**Proteins near patient anti-IgLON5 antibody binding sites on mouse hippocampal neurons, identified by proximity biotinylation (1 to 200 of 400)**

IgLON5 is a cell-surface adhesion molecule of the IgLON family, and autoantibodies against it cause a neurological disorder marked by Tau pathology. Cultured hippocampal neurons from newborn mice were exposed for one hour to antibodies purified from a patient's plasma or to IgG from healthy donors, then fixed. An HRP-coupled antibody then directed biotin-tyramide labelling of proteins near the bound antibody, and the tagged proteins were captured on streptavidin. Proteins enriched with the patient antibodies should mark the cell-surface clusters that form around IgLON5.

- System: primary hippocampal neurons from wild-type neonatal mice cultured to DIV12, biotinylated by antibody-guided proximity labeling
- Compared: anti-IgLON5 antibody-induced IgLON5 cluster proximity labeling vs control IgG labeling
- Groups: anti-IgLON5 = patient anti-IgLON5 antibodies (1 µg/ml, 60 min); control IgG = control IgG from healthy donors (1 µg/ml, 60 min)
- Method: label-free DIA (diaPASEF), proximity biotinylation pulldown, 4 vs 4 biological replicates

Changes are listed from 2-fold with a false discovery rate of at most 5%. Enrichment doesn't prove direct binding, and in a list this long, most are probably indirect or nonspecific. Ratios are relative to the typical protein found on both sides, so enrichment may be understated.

Of 6610 proteins tested, 400 were enriched.

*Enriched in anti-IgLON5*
- Cadherin-2 (Cdh2)	42-fold, 4/4 agree
- Neuronal cell adhesion molecule (Nrcam)	35-fold, 4/4 agree
- CD44 antigen (Cd44)	32-fold, 2/2 agree
- Reticulon-4 receptor-like 2 (Rtn4rl2)	28-fold, 4/4 agree
- BMP/retinoic acid-inducible neural-specific protein 2 (Brinp2)	28-fold, 4/4 agree
- Coxsackievirus and adenovirus receptor homolog (Cxadr)	28-fold, 4/4 agree
- CD99 antigen-like protein 2 (Cd99l2)	26-fold, 4/4 agree
- Neural cell adhesion molecule L1 (L1cam)	24-fold, 4/4 agree
- Thy-1 membrane glycoprotein (Thy1)	24-fold, 4/4 agree
- CD166 antigen (Alcam)	24-fold, 4/4 agree
- Tyrosine-protein phosphatase non-receptor type substrate 1 (Sirpa)	23-fold, 4/4 agree
- Major prion protein (Prnp)	23-fold, 4/4 agree
- Protocadherin 7 (Pcdh7)	23-fold, 4/4 agree
- Cadherin-11 (Cdh11)	22-fold, 3/3 agree
- Protocadherin 1 (Pcdh1)	20-fold, 4/4 agree
- Limbic system-associated membrane protein (Lsamp)	19-fold, 4/4 agree
- Cell adhesion molecule 3 (Cadm3)	19-fold, 4/4 agree
- Leucine-rich repeat and immunoglobulin-like domain-containing nogo receptor-interacting protein 2 (Lingo2)	19-fold, 4/4 agree
- Netrin-G2 (Ntng2)	18-fold, 4/4 agree
- Cadherin-13 (Cdh13)	16-fold, 4/4 agree
- Cell adhesion molecule 1 (Cadm1)	16-fold, 4/4 agree
- Protocadherin gamma A11 (Pcdhga11)	16-fold, 4/4 agree
- Lymphocyte antigen 6H (Ly6h)	15-fold, 4/4 agree
- Cartilage acidic protein 1 (Crtac1)	14-fold, 3/3 agree
- Oligodendrocyte-myelin glycoprotein (Omg)	14-fold, 2/2 agree
- Neural cell adhesion molecule L1-like protein (Chl1)	13-fold, 4/4 agree
- OX-2 membrane glycoprotein (Cd200)	13-fold, 4/4 agree
- Integrin alpha-5 (Itga5)	13-fold, 2/2 agree
- Ciliary neurotrophic factor receptor subunit alpha (Cntfr)	12-fold, 4/4 agree
- Contactin-1 (Cntn1)	12-fold, 4/4 agree
- Sodium/potassium-transporting ATPase subunit beta-3 (Atp1b3)	12-fold, 4/4 agree
- Immunoglobulin superfamily containing leucine-rich repeat protein (Islr)	12-fold, 2/2 agree
- Neural cell adhesion molecule 1 (Ncam1)	11-fold, 4/4 agree
- Voltage-dependent calcium channel subunit alpha-2/delta-1 (Cacna2d1)	11-fold, 4/4 agree
- Glypican-6 (Gpc6)	11-fold, 3/3 agree
- Nectin-1 (Nectin1)	11-fold, 4/4 agree
- Neurofascin (Nfasc)	11-fold, 4/4 agree
- Protocadherin 9 (Pcdh9)	10-fold, 4/4 agree
- Neuronal growth regulator 1 (Negr1)	10-fold, 4/4 agree
- Dystroglycan 1 (Dag1)	10-fold, 3/3 agree
- Protocadherin alpha-4 (Pcdha4)	10-fold, 4/4 agree
- Neurotrimin (Ntm)	10-fold, 4/4 agree
- Reticulon-4 receptor (Rtn4r)	9.9-fold, 3/3 agree
- Reticulon-4 receptor-like 1 (Rtn4rl1)	9.8-fold, 3/3 agree
- Tomoregulin-1 (Tmeff1)	9.1-fold, 4/4 agree
- Protocadherin gamma subfamily A, 7 (Pcdhga7)	9.1-fold, 2/2 agree
- Cell adhesion molecule 4 (Cadm4)	8.8-fold, 4/4 agree
- Nectin-3 (Nectin3)	8.7-fold, 4/4 agree
- Protein shisa-4 (Shisa4)	8.7-fold, 3/3 agree
- Leucine-rich repeat transmembrane protein FLRT3 (Flrt3)	8.7-fold, 4/4 agree
- Pcdhgc5 protein (Pcdhgc5)	8.5-fold, 3/3 agree
- Chondroitin sulfate proteoglycan 5 (Cspg5)	8.4-fold, 4/4 agree
- Neuronal pentraxin-1 (Nptx1)	8.4-fold, 4/4 agree
- Integrin alpha-6 (Itga6)	8.4-fold, 4/4 agree
- Protocadherin gamma A3 (Pcdhga3)	8.3-fold, 2/2 agree
- Ly-6/neurotoxin-like protein 1 (Lynx1)	8.3-fold, 3/3 agree
- Protocadherin gamma C3 (Pcdhgc3)	8.2-fold, 4/4 agree
- Opioid binding protein/cell adhesion molecule-like (Opcml)	8.1-fold, 4/4 agree
- Leucine-rich repeat-containing protein 4B (Lrrc4b)	8.1-fold, 4/4 agree
- MAM domain-containing glycosylphosphatidylinositol anchor protein 1 (Mdga1)	8.1-fold, 4/4 agree
- Versican core protein (Vcan)	8.1-fold, 4/4 agree
- Contactin-2 (Cntn2)	7.9-fold, 4/4 agree
- Tenascin (Tnc)	7.9-fold, 4/4 agree
- Protocadherin gamma A9 (Pcdhga9)	7.9-fold, 4/4 agree
- Immunoglobulin superfamily containing leucine-rich repeat protein 2 (Islr2)	7.8-fold, 4/4 agree
- Cadherin-10 (Cdh10)	7.8-fold, 4/4 agree
- Protocadherin gamma A2 (Pcdhga2)	7.7-fold, 2/2 agree
- SLIT and NTRK-like protein 3 (Slitrk3)	7.6-fold, 4/4 agree
- SLIT and NTRK-like protein 5 (Slitrk5)	7.6-fold, 4/4 agree
- GDNF family receptor alpha-2 (Gfra2)	7.5-fold, 4/4 agree
- Hyaluronan and proteoglycan link protein 1 (Hapln1)	7.4-fold, 4/4 agree
- Podocalyxin-like protein 2 (Podxl2)	7.4-fold, 4/4 agree
- Immunoglobulin superfamily member 8 (Igsf8)	7.3-fold, 4/4 agree
- Protocadherin alpha C2 (Pcdhac2)	7.3-fold, 4/4 agree
- Glypican-1 (Gpc1)	7.3-fold, 4/4 agree
- Neogenin (Neo1)	7.2-fold, 4/4 agree
- Integrin beta-1 (Itgb1)	7.2-fold, 4/4 agree
- Adhesion G protein-coupled receptor L3 (Adgrl3)	6.8-fold, 4/4 agree
- Lactadherin (Mfge8)	6.8-fold, 4/4 agree
- Noelin (Olfm1)	6.6-fold, 4/4 agree
- Cell adhesion molecule 2 (Cadm2)	6.5-fold, 4/4 agree
- Neuropilin-1 (Nrp1)	6.5-fold, 4/4 agree
- Glypican-4 (Gpc4)	6.5-fold, 4/4 agree
- Tomoregulin-2 (Tmeff2)	6.4-fold, 4/4 agree
- Sodium/potassium-transporting ATPase subunit beta-2 (Atp1b2)	6.2-fold, 4/4 agree
- Voltage-dependent calcium channel subunit alpha-2/delta-3 (Cacna2d3)	6.2-fold, 4/4 agree
- Astrotactin-1 (Astn1)	6.1-fold, 4/4 agree
- Protocadherin 17 (Pcdh17)	6.1-fold, 4/4 agree
- Tenascin-R (Tnr)	6-fold, 4/4 agree
- Alpha-synuclein (Snca)	6-fold, 4/4 agree
- Paralemmin-1 (Palm)	6-fold, 4/4 agree
- Protocadherin gamma C4 (Pcdhgc4)	5.8-fold, 3/3 agree
- Contactin-4 (Cntn4)	5.7-fold, 4/4 agree
- Protein fantom (Rpgrip1l)	5.7-fold, 2/2 agree
- Cadherin EGF LAG seven-pass G-type receptor 3 (Celsr3)	5.6-fold, 4/4 agree
- EGF-like repeat and discoidin I-like domain-containing protein 3 (Edil3)	5.6-fold, 4/4 agree
- Protocadherin beta 7 (Pcdhb7)	5.6-fold, 4/4 agree
- Ephrin-B1 (Efnb1)	5.5-fold, 4/4 agree
- Very low-density lipoprotein receptor (Vldlr)	5.4-fold, 3/3 agree
- Leishmanolysin-like peptidase (Lmln)	5.4-fold, 2/2 agree
- Thrombospondin type-1 domain-containing protein 7A (Thsd7a)	5.4-fold, 4/4 agree
- Protocadherin Fat 3 (Fat3)	5.2-fold, 4/4 agree
- Anthrax toxin receptor 1 (Antxr1)	5.2-fold, 4/4 agree
- ribose-phosphate diphosphokinase (Prps1l1)	5.2-fold, 2/2 agree
- Roundabout homolog 1 (Robo1)	5.2-fold, 4/4 agree
- CXADR-like membrane protein (Clmp)	5-fold, 3/3 agree
- Mast/stem cell growth factor receptor Kit (Kit)	5-fold, 4/4 agree
- Synaptosomal-associated protein 29 (Snap29)	5-fold, 3/3 agree
- Epidermal growth factor receptor (Egfr)	4.9-fold, 4/4 agree
- Protocadherin Fat 4 (Fat4)	4.9-fold, 4/4 agree
- Fractalkine (Cx3cl1)	4.8-fold, 4/4 agree
- Amyloid-beta precursor protein (App)	4.8-fold, 4/4 agree
- Cadherin-4 (Cdh4)	4.8-fold, 2/2 agree
- Leucine-rich repeat and immunoglobulin-like domain-containing nogo receptor-interacting protein 1 (Lingo1)	4.8-fold, 4/4 agree
- Contactin-associated protein-like 2 (Cntnap2)	4.6-fold, 4/4 agree
- Vascular cell adhesion protein 1 (Vcam1)	4.6-fold, 4/4 agree
- MAM domain-containing glycosylphosphatidylinositol anchor protein 2 (Mdga2)	4.6-fold, 4/4 agree
- Neuroplastin (Nptn)	4.5-fold, 4/4 agree
- Protocadherin gamma A10 (Pcdhga10)	4.4-fold, 4/4 agree
- Integrin beta-5 (Itgb5)	4.4-fold, 4/4 agree
- Carboxypeptidase M (Cpm)	4.4-fold, 4/4 agree
- Ephrin-B2 (Efnb2)	4.4-fold, 3/3 agree
- Neuropilin-2 (Nrp2)	4.4-fold, 4/4 agree
- Receptor-type tyrosine-protein phosphatase gamma (Ptprg)	4.3-fold, 4/4 agree
- Protocadherin 10 (Pcdh10)	4.3-fold, 4/4 agree
- Low-density lipoprotein receptor (Ldlr)	4.2-fold, 3/3 agree
- Leucine-rich repeat-containing protein 4 (Lrrc4)	4.2-fold, 3/3 agree
- Amyloid beta precursor like protein 2 (Aplp2)	4.2-fold, 4/4 agree
- Chemokine-like protein TAFA-2 (Tafa2)	4.1-fold, 2/2 agree
- Guanine nucleotide-binding protein subunit alpha-14 (Gna14)	4.1-fold, 4/4 agree
- Neuropilin and tolloid-like protein 1 (Neto1)	4.1-fold, 3/3 agree
- Netrin receptor DCC (Dcc)	4.1-fold, 4/4 agree
- Protein ELFN1 (Elfn1)	4-fold, 4/4 agree
- Leucine-rich repeat transmembrane neuronal protein 2 (Lrrtm2)	4-fold, 3/3 agree
- Intercellular adhesion molecule 5 (Icam5)	4-fold, 4/4 agree
- Tumor necrosis factor receptor superfamily member 21 (Tnfrsf21)	4-fold, 3/3 agree
- A-kinase anchor protein 5 (Akap5)	4-fold, 4/4 agree
- Leucine-rich repeat transmembrane protein FLRT2 (Flrt2)	4-fold, 3/3 agree
- Zinc transporter ZIP6 (Slc39a6)	4-fold, 4/4 agree
- Disintegrin and metalloproteinase domain-containing protein 23 (Adam23)	3.9-fold, 4/4 agree
- SLIT and NTRK-like protein 4 (Slitrk4)	3.9-fold, 3/3 agree
- Roundabout homolog 2 (Robo2)	3.8-fold, 4/4 agree
- Leucine-rich repeat transmembrane neuronal protein 1 (Lrrtm1)	3.8-fold, 4/4 agree
- Extracellular matrix organizing protein FRAS1 (Fras1)	3.8-fold, 2/2 agree
- DOMON domain-containing protein FRRS1L (Frrs1l)	3.7-fold, 4/4 agree
- Collagen alpha-1(XXVI) chain (Col26a1)	3.7-fold, 2/2 agree
- BDNF/NT-3 growth factors receptor (Ntrk2)	3.7-fold, 4/4 agree
- Cadherin EGF LAG seven-pass G-type receptor 2 (Celsr2)	3.6-fold, 4/4 agree
- Protein phosphatase 1 regulatory subunit 29 (Elfn2)	3.6-fold, 4/4 agree

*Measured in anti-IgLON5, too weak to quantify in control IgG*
- Protocadherin beta-6 (Pcdhb6)	4/4 replicates
- Cadherin-8 (Cdh8)	4/4 replicates
- Ifngr2 protein (Ifngr2)	4/4 replicates
- Inositol 1,4,5-trisphosphate-gated calcium channel ITPR3 (Itpr3)	4/4 replicates
- Cadherin-6 (Cdh6)	4/4 replicates
- Neurexophilin-1 (Nxph1)	4/4 replicates
- Protocadherin beta 10 (Pcdhb10)	4/4 replicates
- Cadherin-12 (Cdh12)	4/4 replicates
- Vascular endothelial growth factor A, long form (Vegfa)	4/4 replicates
- Low-density lipoprotein receptor-related protein 8 (Lrp8)	4/4 replicates
- Pro-neuregulin-3, membrane-bound isoform (Nrg3)	4/4 replicates
- Protocadherin gamma subfamily A, 1 (Pcdhga1)	4/4 replicates
- Lysosome-associated membrane glycoprotein 5 (Lamp5)	4/4 replicates
- Protocadherin gamma A12 (Pcdhga12)	4/4 replicates
- CD276 antigen (Cd276)	4/4 replicates
- Uncharacterized protein C1orf21 homolog (Q8K207)	4/4 replicates
- Protocadherin beta-18 (Pcdhb18)	4/4 replicates
- Protocadherin gamma B6 (Pcdhgb6)	4/4 replicates
- Sushi domain-containing protein 2 (Susd2)	4/4 replicates
- Protocadherin alpha 3 (Pcdha3)	4/4 replicates
- Protocadherin beta 20 (Pcdhb20)	4/4 replicates
- Cadherin-20 (Cdh20)	4/4 replicates
- Netrin-G1 (Ntng1)	4/4 replicates
- Protocadherin gamma-A4 (Pcdhga4)	4/4 replicates
- Acid sphingomyelinase-like phosphodiesterase 3b (Smpdl3b)	4/4 replicates
- Protocadherin gamma A6 (Pcdhga6)	4/4 replicates
- Protocadherin gamma A8 (Pcdhga8)	4/4 replicates
- Sodium channel regulatory subunit beta-3 (Scn3b)	4/4 replicates
- Peroxisomal membrane protein PEX14 (Pex14)	4/4 replicates
- Aggrecan core protein (Acan)	4/4 replicates
- Neuronal pentraxin-2 (Nptx2)	4/4 replicates
- Cadherin-24 (Cdh24)	4/4 replicates
- ADP-ribosyl cyclase/cyclic ADP-ribose hydrolase 1 (Cd38)	4/4 replicates
- Protocadherin beta 2 (Pcdhb2)	4/4 replicates
- Leucine-rich repeat transmembrane protein FLRT1 (Flrt1)	4/4 replicates
- Basal cell adhesion molecule (Bcam)	4/4 replicates
- Leucine-rich repeat transmembrane neuronal protein 3 (Lrrtm3)	4/4 replicates
- Protocadherin beta 5 (Pcdhb5)	4/4 replicates
- Integrin alpha-2 (Itga2)	4/4 replicates
- Amphoterin-induced protein 1 (Amigo1)	4/4 replicates
- GTP-binding protein Rit2 (Rit2)	4/4 replicates
- Selenoprotein S (Selenos)	4/4 replicates
- Coiled-coil domain-containing protein 124 (Ccdc124)	4/4 replicates
- Growth arrest-specific protein 1 (Gas1)	4/4 replicates
- Protocadherin alpha 5 (Pcdha5)	4/4 replicates
- Hematopoietic progenitor cell antigen CD34 (Cd34)	4/4 replicates
- ICOS ligand (Icoslg)	4/4 replicates
- Protocadherin beta 22 (Pcdhb22)	4/4 replicates
- Protocadherin beta 4 (Pcdhb4)	4/4 replicates
- Pcdha6 protein (Pcdha6)	4/4 replicates
- Leucine zipper protein 2 (Luzp2)	4/4 replicates

Cell-surface adhesion molecules dominate the enriched proteins: classical cadherins and protocadherins, immunoglobulin-superfamily proteins such as Nrcam, L1cam, Alcam, Cadm1 and Cadm3, and the IgLON member Lsamp. Several GPI-anchored proteins, including Thy1, Prnp, Ly6h, Ntng2 and Cntfr, are also enriched, consistent with labelling at the outer membrane surface. Labelling was done on fixed cells and reports proximity within a cluster, not direct binding to IgLON5; control IgG also produces some background labelling.